== Short-chain fatty acids in human colonic mucosa before mineral supplementation ==

Colonic mucosal biopsies were taken from adults at risk of colorectal cancer at the start of a 90-day trial comparing calcium, a calcium-rich multimineral supplement (Aquamin) and placebo, before any supplement was given. Short-chain fatty acids, made mainly by gut bacteria fermenting dietary fibre, were extracted cold and measured by gas chromatography–mass spectrometry without derivatization. Butyrate is the main energy source for colonocytes and is often discussed as protective against colorectal cancer.

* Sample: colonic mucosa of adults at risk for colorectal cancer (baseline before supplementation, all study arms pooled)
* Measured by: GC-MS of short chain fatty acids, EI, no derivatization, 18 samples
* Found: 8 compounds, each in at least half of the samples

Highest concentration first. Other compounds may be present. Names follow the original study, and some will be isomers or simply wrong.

Acetic acid; Propionic acid; Hexanoic acid; Butyric acid; Valeric acid; Isovaleric acid: seen in 17 of 18; Heptanoic acid: seen in 17 of 18; Octanoic acid: seen in 17 of 18.

Acetic acid far exceeds every other acid measured, followed at much lower levels by propionic, hexanoic and butyric acids; acetate leading is the usual pattern among fermentation products. Butyrate sits below propionate here, which may partly reflect its uptake and use by the colonocytes themselves. The panel covers straight- and branched-chain acids, so it describes these compounds alone rather than the mucosal metabolome.